ERRFI1 – ERBB receptor feedback inhibitor 1, Homo sapiens [Q9UJM3]

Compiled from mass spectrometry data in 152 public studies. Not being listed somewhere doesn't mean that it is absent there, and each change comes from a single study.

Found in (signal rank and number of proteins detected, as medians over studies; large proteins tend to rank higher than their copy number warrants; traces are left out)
- 143B cells: rank 980 of 4500 (1 study)
- prostate cancer cells: rank 950 of 2000 (1 study)
- LM2 cells: rank 2100 of 7400 (1 study)
- PANC-1 and stellate cell co-culture: rank 1200 of 2200 (1 study)
- Panc-1 cells: rank 2100 of 6200 (6 studies, 1100 to 3200)
- iPSC-derived endothelial cells: rank 2200 of 6700 (1 study)
- H441 cells: rank 2400 of 7700 (2 studies, 2000 to 2800)
- iPSC-derived retinal pigment epithelium: rank 2400 of 7600 (1 study)
- H1299 cells: rank 2500 of 7300 (3 studies, 1900 to 3700)
- DKFZ-BT40 cells: rank 2200 of 5600 (1 study)
- OV81.2 cells: rank 2600 of 7200 (1 study)
- HCT116 cells: rank 2400 of 6000 (21 studies, middle half 2200 to 3100)
- cholangiocytes: rank 2700 of 7500 (1 study)
- HPAF-II cells: rank 2300 of 4900 (1 study)
- MIA PaCa-2 cells: rank 2500 of 5600 (8 studies, middle half 1600 to 2700)
- aortic smooth muscle cells: rank 2500 of 5300 (1 study)
- giant cell tumor of bone cells: rank 2900 of 7000 (1 study)
- PC-3 cells: rank 3100 of 7500 (3 studies, 2900 to 4400)
- articular chondrocytes: rank 3000 of 7200 (1 study)
- A375 cells: rank 3600 of 8000 (5 studies, 3300 to 4700)
- MDA-MB-231 cells: rank 3200 of 6400 (9 studies, middle half 2000 to 4700)
- MD55A3 cells: rank 3700 of 7700 (1 study)
- HUVEC: rank 3300 of 6000 (1 study)
- HT-29 cells: rank 3700 of 7500 (1 study)
- NCI-H23 cells: rank 3200 of 5400 (2 studies, 1300 to 5000)
- urothelial cells (Homo sapiens with BK polyomavirus): rank 3700 of 7500 (1 study)
- mesenchymal stem cells: rank 3800 of 7500 (1 study)
- urothelial cells: rank 3800 of 7500 (1 study)
- K029A cells: rank 3500 of 6300 (1 study)
- BLM cells: rank 3900 of 7700 (1 study)
- UM-UC-3 cells: rank 3300 of 5200 (1 study)
- HUVEC-CS cells: rank 3700 of 5900 (1 study)
- iPSC-derived myoblasts: rank 3600 of 5700 (1 study)
- HepG2 cells: rank 4400 of 7600 (2 studies, 3900 to 4900)
- SK-MEL-147 cells: rank 4500 of 8000 (1 study)
- EBC-1 cells: rank 4200 of 7100 (1 study)
- A-498 cells: rank 4400 of 7400 (1 study)
- HT-1080 cells: rank 4600 of 8200 (3 studies, 2700 to 5300)
- LPS141 cells: rank 4700 of 8200 (1 study)
- SW620 cells: rank 4600 of 7900 (1 study)
- Huh7 cells: rank 4800 of 8500 (4 studies, 3600 to 5700)
- granulosa cells: rank 4000 of 5700 (1 study)
- renal proximal tubular epithelial cells (Homo sapiens with BK polyomavirus): rank 4500 of 7500 (1 study)
- NCI-H1975 cells: rank 4700 of 7900 (1 study)
- colon cancer cells: rank 4100 of 6100 (1 study)
- renal proximal tubular epithelial cells: rank 4600 of 7500 (1 study)
- NCI-H2030 cells: rank 4200 of 6200 (1 study)
- hTERT RPE-1 cells: rank 4800 of 7800 (2 studies, 3800 to 5900)
- PSN1 cells: rank 5200 of 8900 (1 study)
- Huh7 cells (Homo sapiens with SARS coronavirus): rank 4500 of 6500 (1 study)
- 1321N1 cells: rank 5900 of 11000 (1 study)
- SNU-C5 cells (Homo sapiens with Escherichia coli): rank 5400 of 9100 (1 study)
- bone marrow mesenchymal stem cells: rank 4800 of 7100 (1 study)
- SNU-C5 cells: rank 5100 of 8000 (1 study)
- GAMG cells: rank 5000 of 7400 (1 study)
- MCF7 cells: rank 5400 of 8300 (1 study)
- BT-549 cells: rank 5200 of 7500 (1 study)
- liver endothelial cells: rank 5800 of 8400 (1 study)
- glioblastoma cells: rank 6000 of 8700 (2 studies, 5000 to 6900)
- DLD-1 cells: rank 6300 of 9300 (2 studies, 6200 to 6500)
- LS180 cells: rank 7000 of 11000 (1 study)
- MDA-MB-468 cells: rank 7400 of 11000 (1 study)

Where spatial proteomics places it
- Golgi apparatus, including endosome and lysosome (UniProt gives cytoplasm and cell membrane): HCC827 cells

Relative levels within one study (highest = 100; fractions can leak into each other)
- soft tissue cancer cell lines 100, kidney cancer cell lines 62, pancreas cancer cell lines 25, urinary tract cancer cells 23, down to haematopoietic and lymphoid cancer cell lines 7
- BT-549 cells 100, HCC1187 cells 57, HCC1937 cells 34, HCC1569 cells 34, down to LCC2 cells 15
- SUM149PT cells 100, CAL-51 cells 87, BT-20 cells 57, HCC1143 cells 56, down to MCF7 cells 17
- MDA-MB-231 cells 100, BT-549 cells 79, HCC1937 cells 62, SUM185PE cells 58, down to HCC1599 cells 29
- iPSC-derived endothelial cells 100, HUVEC 58, induced pluripotent stem cells 11
- HLF cells 100, HLE cells 46, SNU-387 cells 36, HuH-6 cells 22, down to PH5CH hepatocytes 2
- PANC-1 cells 100, MIA PaCa-2 cells 99, Panc 10.05 cells 7, SW1990 cells 5, down to AsPC-1 cells 1
- HLF cells 100, HLE cells 46, SNU-387 cells 35, Huh-6 cells 22, down to PH5CH cells 2

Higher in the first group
- dexamethasone (1 µM, 48 h) vs untreated — human A549 lung adenocarcinoma cells — quantified only in dexamethasone (n=4)
- TGS1 knockdown vs control shRNA — human acute myeloid leukaemia cells — quantified only in TGS1 knockdown (n=3)
- SARS-CoV-2 infection vs mock — primary human brain astrocytes cultured from healthy cortical tissue — 1.3x (n=3)
- 3D culture vs 2D culture — human C3A hepatocellular carcinoma cells — 7.8x (n=3)
- embryoid body differentiation vs undifferentiated stem cells — embryoid bodies differentiated from human HS980 embryonic stem cells vs human HS980 embryonic stem cells — 2.6x (n=3)
- CSC-enriched spheroids in serum-free 3D culture vs adherent parental cells in serum-containing medium — human HCT116 colorectal cancer cells — 1.7x (n=3)
- MG132 vs DMSO in complete medium — human HEK293T cells — 2.5x (n=4)
- MG132 vs DMSO in cysteine-free medium — human HEK293T cells — 2.3x (n=4)
- MG132 (from 2 h after infection) vs no MG132, in vaccinia virus infection at 12 h — human HFFF-TERT fibroblasts — 1.7x (n=3)
- PHD2 and GSTP1 double knockout vs control — human HT29 colorectal cancer cells — 2.2x (n=3)
- 6 h (S phase) vs 0 h after release from palbociclib arrest — human hTERT-RPE-1 cells synchronised with palbociclib — 1.3x (n=2)
- 8 uM Bortezomib (4 h) vs untreated, senescent cells — human IMR90 lung fibroblasts — 1.6x (n=4)
- iPSC-derived endothelial cells (day 21) vs undifferentiated iPSCs — human iPSC-derived endothelial cells vs human induced pluripotent stem cells — 8.5x (n=3)
- day 17 of differentiation vs day 0 — human induced pluripotent stem cells differentiated into keratinocytes in culture — 2.3x (n=5)
- day 4 of differentiation vs day 0 iPSCs — human Ff-I01 iPSCs differentiated into hepatocyte-like cells in 2D culture — 6.4x (n=2)
- day 7 of differentiation vs day 0 iPSCs — human Ff-I01 iPSCs differentiated into hepatocyte-like cells in 2D culture — 1.7x (n=3)
- day 9 of differentiation vs day 0 iPSCs — human Ff-I01 iPSCs differentiated into hepatocyte-like cells in 2D culture — 3x (n=3)
- day 11 of differentiation vs day 0 iPSCs — human Ff-I01 iPSCs differentiated into hepatocyte-like cells in 2D culture — 5.9x (n=3); this study has 3 more such comparisons
- erdafitinib-resistant vs parental — human JMSU1 bladder cancer cells — 2.9x (n=3)
- chronic BRAF-inhibitor resistant vs parental, both DMSO-treated — human K029A melanoma cells — 14x (n=3)
- FGF2 (24 h) vs control — human MCF-7 breast cancer cells — quantified only in FGF2 24 h (n=3)
- FGF4 (24 h) vs control — human MCF-7 breast cancer cells — quantified only in FGF4 24 h (n=3)
- CD44 siRNA knockdown vs control — human MDA-MB-231 breast cancer cells — 1.6x (n=3)
- palbociclib (7 days) vs DMSO, in serum-containing medium — human MDA-MB-231 breast cancer cells — 1.6x (n=2)
- CDS2 knockout vs control sgRNA — human NCI-H2030 lung cancer cells — 1.9x (n=4)
- day 59 duct-like organoids vs day 13 pancreatic progenitors — pancreatic cells differentiated in vitro from human embryonic stem cell line HUES8 — 1.5x (n=3)
- compound T (48 h) vs DMSO — human PC3 cells — 4.8x (n=3)
- β-boswellic acid (50 µM, 48 h) vs untreated — human PC-3 prostate cancer cells — 3.3x (n=3)
- 12 h after enzymatic dissociation vs undissociated monolayer — human induced pluripotent stem cell-derived retinal pigment epithelium monolayers — 4.2x (n=3)
- 10 µM TBBPA vs DMSO (8 days) — in vitro differentiated human SGBS adipocytes — 1.8x (n=4)
- hypoxia vs normoxia, both at pH 6.4 — human SW1222 colorectal cancer cells — 2.8x (n=3)
- SW620 vs SW480 cells — human SW620 colorectal adenocarcinoma cells vs human SW480 colorectal adenocarcinoma cells — 2x (n=3)
- 100 mM ethanol for 48 h vs untreated — human VL-17A cells (HepG2 derivative overexpressing alcohol dehydrogenase and CYP2E1) — 3.3x (n=5)

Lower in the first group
- ITM2B knockdown vs control — migrasomes purified from human 786-O renal carcinoma cells — 3.1x (n=3)
- A922500 (DGAT1 inhibitor, 72 h) vs untreated — human A375 melanoma cells — 1.6x (n=3)
- vemurafenib (24 h) vs untreated — human A375 melanoma cells — 2.7x (n=3)
- CR-1-31-B (10 nM, 36 h) vs DMSO — human A375 melanoma cells — 1.6x (n=4)
- BRAF-inhibitor-resistant A375R vs parental A375, both DMSO-treated — BRAF-inhibitor-resistant human A375R melanoma cells selected with PLX4032 vs human A375 melanoma cells — 1.6x (n=4)
- gefitinib (48 h) vs untreated, both with control siRNA — human A431 epidermoid carcinoma cells — 1.4x (n=3)
- A. baumannii outer membrane vesicles (100 μg/ml, 3 h) vs PBS — human A549 lung epithelial cells — 1.5x (n=5)
- FBL knockdown vs scrambled control, 48 h — cultured human cells — 1.6x (n=3)
- FBL knockdown vs scrambled control, 96 h — cultured human cells — 1.6x (n=3)
- gefitinib-resistant HCC827/GR vs parental HCC827 — human HCC827 lung adenocarcinoma cells — 2.2x (n=3)
- MERS-CoV infection (24 h) vs mock — human Huh7 hepatoma cells — 1.8x (n=3)
- hydrogen peroxide (2 h, lysed 24 h later) vs untreated — proliferative early-passage human IMR90 lung fibroblasts — quantified only in untreated (n=3)
- iPSC 201B7 vs parental dermal fibroblasts — human induced pluripotent stem cells 201B7 vs human dermal fibroblasts HDF1388 in culture — 2.8x (n=3)
- day 3 of neuronal differentiation vs undifferentiated iPSCs — human KOLF2.1J iPSCs differentiated into neurons in culture — 15x (n=5)
- day 7 of neuronal differentiation vs undifferentiated iPSCs — human KOLF2.1J iPSCs differentiated into neurons in culture — 160x (n=5)
- day 10 of neuronal differentiation vs undifferentiated iPSCs — human KOLF2.1J iPSCs differentiated into neurons in culture — 4.9x (n=5)
- day 14 of neuronal differentiation vs undifferentiated iPSCs — human KOLF2.1J iPSCs differentiated into neurons in culture — 3.6x (n=5); this study has 2 more such comparisons
- differentiation day 1 (24 h) vs proliferating myoblasts (day -1) — immortalized human KM155C25 skeletal muscle satellite cells — 2x (n=3)
- differentiation day 2 (48 h) vs proliferating myoblasts (day -1) — immortalized human KM155C25 skeletal muscle satellite cells — 2x (n=3)
- differentiation day 3 (72 h) vs proliferating myoblasts (day -1) — immortalized human KM155C25 skeletal muscle satellite cells — 1.8x (n=3)
- differentiation day 4 (96 h) vs proliferating myoblasts (day -1) — immortalized human KM155C25 skeletal muscle satellite cells — 1.7x (n=3)
- squamous cell carcinoma vs adenocarcinoma — early-stage non-small cell lung cancer tumours — 1.4x (n=32)
- large cell neuroendocrine carcinoma vs adenocarcinoma — early-stage non-small cell lung cancer tumours — 1.5x (n=10)
- actinomycin D (18 h) vs untreated — human MDA-MB-231 breast cancer cells — quantified only in untreated (n=5)
- CX-5461 (18 h) vs untreated — human MDA-MB-231 breast cancer cells — 1.6x (n=5)
- BMH-21 (18 h) vs untreated — human MDA-MB-231 breast cancer cells — 1.5x (n=5)
- PRLX-93936 (500 nM, 10 h) vs DMSO — human PANC-1 pancreatic cancer cells — 1.8x (n=3)
- RMC-7977 (24 h) vs DMSO — human PANC-1 pancreatic cancer cells — 1.9x (n=3)
- RMC-7977 (168 h) vs DMSO — human PANC-1 pancreatic cancer cells — 2.1x (n=3)
- sotorasib (3 days) vs DMSO — human pancreatic ductal adenocarcinoma cells — 2x (n=3)
- sotorasib (5 days) vs DMSO — human pancreatic ductal adenocarcinoma cells — 1.8x (n=3)
- 5 uM brequinar (24 h) vs DMSO — human PaTu-8902 pancreatic cancer cells — 1.6x (n=3)
- JNJ-64619178 plus indisulam (96 h) vs DMSO — human PSN1 pancreatic cancer cells — 1.5x (n=8)
- differentiation for 10 days vs undifferentiated, wild type — human SH-SY5Y neuroblastoma cells — 2.3x (n=3)

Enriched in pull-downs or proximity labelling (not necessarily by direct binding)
- cetuximab (EGFR) pull-down vs mouse IgG, CL68 cells — immunoprecipitates from human CL68 lung adenocarcinoma cells (EGFR Del19/T790M) — quantified only in CL68 EGFR (n=3)
- anti-AAK1 IP from wild-type vs AAK1 knockout cells — anti-AAK1 immunoprecipitates from human hTERT RPE1 cells — 9.2x (n=4)
- cetuximab (EGFR) pull-down vs mouse IgG, PC9 cells — immunoprecipitates from human PC9 lung adenocarcinoma cells (EGFR Del19) — quantified only in PC9 EGFR (n=3)

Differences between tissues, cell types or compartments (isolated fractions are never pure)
- HLE cells vs PH5CH hepatocytes — Homo sapiens — 17x higher (n=3)
- HUVECs vs iPSCs — Homo sapiens — 4.8x higher (n=3)

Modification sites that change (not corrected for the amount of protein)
- S126 phosphorylation (Q9UJM3): 10 µM ALGERNON (72 h) vs untreated — human U251 glioblastoma cells — 2.8x higher (n=4)
- S249 phosphorylation (Q9UJM3): erdafitinib-resistant vs parental — human JMSU1 bladder cancer cells — 4.9x higher (n=3)
- S249 phosphorylation (Q9UJM3): MRTX1257 (24 h) vs DMSO — human MIA PaCa-2 pancreatic cancer cells — 2x lower (n=4)
- S249 phosphorylation (Q9UJM3): copanlisib plus subasumstat (24 h) vs vehicle control (24 h) — human pancreatic ductal adenocarcinoma cells — 2x lower (n=3)
- S251 phosphorylation (Q9UJM3): hypoxia and glucose deprivation vs normoxia and glucose-replete — human 5637 bladder cancer cells — 4.9x higher (n=3)
- S251 phosphorylation (Q9UJM3): hydrocortisone (2.75 µM, 48 h) vs vehicle — human H1944 lung adenocarcinoma cells grown after hormone deprivation — 4.5x higher (n=3)
- S251 phosphorylation (Q9UJM3): MRTX1257 (24 h) vs DMSO — human NCI-H358 lung cancer cells — 2.3x lower (n=4)
- S251 phosphorylation (Q9UJM3): MRTX1257 (72 h) vs DMSO — human NCI-H358 lung cancer cells — 1.6x lower (n=4)
- S251 phosphorylation (Q9UJM3): 500 nM HSND80 (4 h) vs DMSO — human MDA-MB-231 breast cancer cells — 2x lower (n=4)
- S251 phosphorylation (Q9UJM3): MRTX1257 (24 h) vs DMSO — human MIA PaCa-2 pancreatic cancer cells — 1.4x lower (n=4)
- S251 phosphorylation (Q9UJM3): vvDD-IL2 vaccinia virus infection vs mock — human PANC-1 pancreatic carcinoma cells — 1.3x lower (n=4)
- S251 phosphorylation (Q9UJM3): 2 µM rosiglitazone vs solvent control — differentiated human SGBS adipocytes at day 12 — 3.4x lower (n=4)
- S251 phosphorylation (Q9UJM3): 4 days vs 0 min of differentiation — human pluripotent stem cells differentiating into cerebral organoids — 1.5x higher (n=4)
- S251 phosphorylation (Q9UJM3): 8 days vs 0 min of differentiation — human pluripotent stem cells differentiating into cerebral organoids — 1.6x higher (n=4)
- S251 phosphorylation (Q9UJM3): LB-100 (4 µM, 12 h) vs untreated — human SW-480 colorectal adenocarcinoma cells — 3.3x higher (n=4)
- S251 phosphorylation (Q9UJM3): MRTX1257 (24 h) vs DMSO — human SW837 colorectal cancer cells — 1.5x lower (n=4)
- S251 phosphorylation (Q9UJM3): hypoxia and glucose deprivation vs normoxia and glucose-replete — human T24 bladder cancer cells — 2.1x higher (n=3)
- S273 phosphorylation (Q9UJM3): glucagon vs vehicle — human hepatocellular carcinoma cells, phosphopeptide-enriched — quantified only in glucagon (n=4)
- S273 phosphorylation (Q9UJM3): MRTX1257 (24 h) vs DMSO — human MIA PaCa-2 pancreatic cancer cells — 1.7x lower (n=4)
- S273 phosphorylation (Q9UJM3): cisplatin for 24 h vs untreated, V5-CT45 cells — human OVCAR5 ovarian cancer cells — 2.5x higher (n=4)
- S276 phosphorylation (Q9UJM3): MRTX1257 (24 h) vs DMSO — human MIA PaCa-2 pancreatic cancer cells — 1.6x lower (n=4)
- S276 phosphorylation (Q9UJM3): cisplatin for 24 h vs untreated, V5 control cells — human OVCAR5 ovarian cancer cells — 2.1x higher (n=4)
- S302 phosphorylation (Q9UJM3): hypoxia and glucose deprivation vs normoxia and glucose-replete — human 5637 bladder cancer cells — 5.4x higher (n=3)
- S302 phosphorylation (Q9UJM3): 10% serum (10 min) vs untreated — human cardiac myocytes (HCM) in culture — 1.9x higher (n=4)
- S302 phosphorylation (Q9UJM3): MRTX1257 (24 h) vs DMSO — human NCI-H358 lung cancer cells — 2.2x lower (n=4)
- S302 phosphorylation (Q9UJM3): 10% serum (10 min) vs untreated — human HepG2 cells — 1.5x higher (n=4)
- S311 phosphorylation (Q9UJM3): MRTX1257 (24 h) vs DMSO — human MIA PaCa-2 pancreatic cancer cells — 1.7x lower (n=4)
- S326 phosphorylation (Q9UJM3): hypoxia and glucose deprivation vs normoxia and glucose-replete — human 5637 bladder cancer cells — 3.6x higher (n=3)
- S326 phosphorylation (Q9UJM3): CT45 siRNA vs control siRNA, carboplatin — human 59M ovarian cancer cells — 8.6x higher (n=4)
- S326 phosphorylation (Q9UJM3): MRTX1257 (24 h) vs DMSO — human NCI-H358 lung cancer cells — 1.5x lower (n=4)
- S326 phosphorylation (Q9UJM3): MRTX1257 (72 h) vs DMSO — human NCI-H358 lung cancer cells — 1.4x lower (n=4)
- S326 phosphorylation (Q9UJM3): Salmonella infection (30 min) vs uninfected — human HCT116 cells — 1.5x lower (n=3)
- S326 phosphorylation (Q9UJM3): erdafitinib-resistant vs parental — human JMSU1 bladder cancer cells — 3.1x higher (n=3)
- S326 phosphorylation (Q9UJM3): MRTX1257 (24 h) vs DMSO — human MIA PaCa-2 pancreatic cancer cells — 1.8x lower (n=4)
- S326 phosphorylation (Q9UJM3): brigatinib (2.5 µM, 24 h) vs untreated — human OVCAR-8 ovarian cancer cells — 1.5x lower (n=3)
- S326 phosphorylation (Q9UJM3): 2 µM rosiglitazone vs solvent control — differentiated human SGBS adipocytes at day 12 — 1.8x lower (n=4)
- S326 phosphorylation (Q9UJM3): differentiated adipocytes (solvent) vs preadipocytes — differentiated human SGBS adipocytes at day 12 vs human SGBS preadipocytes — 2.1x higher (n=4)
- S328 phosphorylation (Q9UJM3): 10% serum (10 min) vs untreated — human DLD-1 cells — 13x lower (n=4)
- S330 phosphorylation (Q9UJM3): hypoxia and glucose deprivation vs normoxia and glucose-replete — human 5637 bladder cancer cells — 14x higher (n=3)
- S330 phosphorylation (Q9UJM3): hypoxia and glucose deprivation vs normoxia and glucose-replete — human T24 bladder cancer cells — 3.7x higher (n=3)
- S330 and/or T332 and/or S334 phosphorylation (Q9UJM3): CT45 siRNA vs control siRNA, carboplatin — human 59M ovarian cancer cells — 8.4x higher (n=4)
- S334 phosphorylation (Q9UJM3): hypoxia and glucose deprivation vs normoxia and glucose-replete — human 5637 bladder cancer cells — 14x higher (n=3)
- S334 phosphorylation (Q9UJM3): 10% serum (10 min) vs untreated — human DLD-1 cells — 27x lower (n=4)
- S334 phosphorylation (Q9UJM3): hypoxia and glucose deprivation vs normoxia and glucose-replete — human T24 bladder cancer cells — 3.7x higher (n=3)
- S337 phosphorylation (Q9UJM3): cisplatin for 24 h vs untreated, V5 control cells — human OVCAR5 ovarian cancer cells — 2.4x lower (n=4)
- S337 phosphorylation (Q9UJM3): cisplatin for 24 h vs untreated, V5-CT45 cells — human OVCAR5 ovarian cancer cells — quantified only in CT45 untreated (n=4)
- S337 phosphorylation (Q9UJM3): copanlisib plus subasumstat (24 h) vs vehicle control (24 h) — human pancreatic ductal adenocarcinoma cells — 1.5x lower (n=3)
- S369 phosphorylation (Q9UJM3): brigatinib (2.5 µM, 24 h) vs untreated — human OVCAR-8 ovarian cancer cells — 5.1x lower (n=3)
- S369 phosphorylation (Q9UJM3): 4 days vs 0 min of differentiation — human pluripotent stem cells differentiating into cerebral organoids — 1.7x higher (n=4)
- S369 phosphorylation (Q9UJM3): 8 days vs 0 min of differentiation — human pluripotent stem cells differentiating into cerebral organoids — 1.8x higher (n=4)
- S461 phosphorylation (Q9UJM3): 10% serum (10 min) vs untreated — human cardiac myocytes (HCM) in culture — 15x higher (n=4)
- S461 phosphorylation (Q9UJM3): 10% serum (10 min) vs untreated — human DLD-1 cells — 4.2x higher (n=4)
- S461 phosphorylation (Q9UJM3): 10% serum (10 min) vs untreated — human HepG2 cells — 2.4x higher (n=4)
- S461 phosphorylation (Q9UJM3): erdafitinib-resistant vs parental — human JMSU1 bladder cancer cells — 5.1x higher (n=3)
- S461 phosphorylation (Q9UJM3): MRTX1257 (24 h) vs DMSO — human MIA PaCa-2 pancreatic cancer cells — 1.5x lower (n=4)
- S461 phosphorylation (Q9UJM3): 10% serum (10 min) vs untreated — human ML-1 cells — 2.9x higher (n=4)
- S461 phosphorylation (Q9UJM3): cisplatin for 24 h vs untreated, V5-CT45 cells — human OVCAR5 ovarian cancer cells — 1.6x lower (n=4)
- S461 phosphorylation (Q9UJM3): USP7 inhibitor (4 h) vs untreated — human retinal pigment epithelial cells — 1.5x higher (n=2)
- S461 phosphorylation (Q9UJM3): 10 µM ALGERNON (72 h) vs untreated — human U251 glioblastoma cells — 2.4x higher (n=4)
- T127 phosphorylation (Q9UJM3): Salmonella infection (30 min) vs uninfected — human HCT116 cells — 2.1x lower (n=3)
- T127 phosphorylation (Q9UJM3): Salmonella infection for 2 h vs 30 min — human HCT116 cells — 1.5x higher (n=3)
- T127 phosphorylation (Q9UJM3): 10% serum (10 min) vs untreated — human HepG2 cells — 2.2x higher (n=4)
- T127 phosphorylation (Q9UJM3): MRTX1257 (24 h) vs DMSO — human MIA PaCa-2 pancreatic cancer cells — 1.7x lower (n=4)
- T127 phosphorylation (Q9UJM3): 10% serum (10 min) vs untreated — human ML-1 cells — 1.5x higher (n=4)
- T131 phosphorylation (Q9UJM3): Salmonella infection (30 min) vs uninfected — human HCT116 cells — 2.1x lower (n=3)
- T131 phosphorylation (Q9UJM3): 10% serum (10 min) vs untreated — human HepG2 cells — 2.2x higher (n=4)
- T131 phosphorylation (Q9UJM3): 10% serum (10 min) vs untreated — human ML-1 cells — 1.5x higher (n=4)
- T131 phosphorylation (Q9UJM3): 10 µM ALGERNON (72 h) vs untreated — human U251 glioblastoma cells — 3.1x higher (n=4)
- T332 phosphorylation (Q9UJM3): hypoxia and glucose deprivation vs normoxia and glucose-replete — human 5637 bladder cancer cells — 14x higher (n=3)
- T332 phosphorylation (Q9UJM3): hypoxia and glucose deprivation vs normoxia and glucose-replete — human T24 bladder cancer cells — 3.7x higher (n=3)
- Y394 phosphorylation (Q9UJM3): HBSS starvation (1 h) vs fed DMEM — human A549 cells — 4.7x lower (n=6)
- Y395 phosphorylation (Q9UJM3): 10% serum (10 min) vs untreated — human ML-1 cells — 8.4x higher (n=4)
- Y458 phosphorylation (Q9UJM3): 10% serum (10 min) vs untreated — human BT-474 cells — 9.8x higher (n=4)
- Y458 phosphorylation (Q9UJM3): 10% serum (10 min) vs untreated — human cardiac myocytes (HCM) in culture — 7.4x higher (n=4)
- Y458 phosphorylation (Q9UJM3): 10% serum (10 min) vs untreated — human ML-1 cells — 19x higher (n=4)